FABP3 Heart fatty acid binding protein, Gallus gallus

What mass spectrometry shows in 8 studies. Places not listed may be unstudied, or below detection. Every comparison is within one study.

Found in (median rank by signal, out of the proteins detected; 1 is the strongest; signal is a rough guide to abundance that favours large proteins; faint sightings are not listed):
brain [no. 91 of 6300 (1 study)]
breast muscle [no. 210 of 840 (2 studies, 150 to 260)]
skeletal muscle [no. 290 of 1000 (1 study)]
midbrain [no. 770 of 5800 (1 study)]
blood plasma [no. 400 of 660 (1 study)]
bursa of Fabricius (Gallus gallus with Reticuloendotheliosis virus) [no. 2800 of 5600 (1 study)]

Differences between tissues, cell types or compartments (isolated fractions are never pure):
migrasomes (collagen) vs cell body, in Gallus gallus embryo cells: 3.9x lower (n=3)
migrasomes (trypsin) vs cell body, in Gallus gallus embryo cells: 3.6x lower (n=2)